# SAOUHSC_02860 – HMG-CoA synthase, putative, Staphylococcus aureus

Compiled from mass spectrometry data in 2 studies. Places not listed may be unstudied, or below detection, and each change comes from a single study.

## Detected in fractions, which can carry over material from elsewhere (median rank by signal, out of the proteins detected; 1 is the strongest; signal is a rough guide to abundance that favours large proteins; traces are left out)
• cultured cells, cell surface — no. 130 of 750 (1 study)
• cultured cells, culture medium — no. 130 of 590 (1 study)

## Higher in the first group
• Staphylococcus aureus USA300 JE2 strains grown in Mueller-Hinton broth | monensin-resistant mutant 1 vs susceptible parent strain | 1.3× (n=2)
• Staphylococcus aureus USA300 JE2 strains grown in Mueller-Hinton broth | monensin-resistant mutant 2 vs susceptible parent strain | 1.6× (n=2)
• Staphylococcus aureus USA300 JE2 strains grown in Mueller-Hinton broth | monensin-resistant mutant 3 vs susceptible parent strain | 1.3× (n=2)
• Staphylococcus aureus USA300 JE2 strains grown in Mueller-Hinton broth | monensin-resistant mutant 4 vs susceptible parent strain | 1.7× (n=2)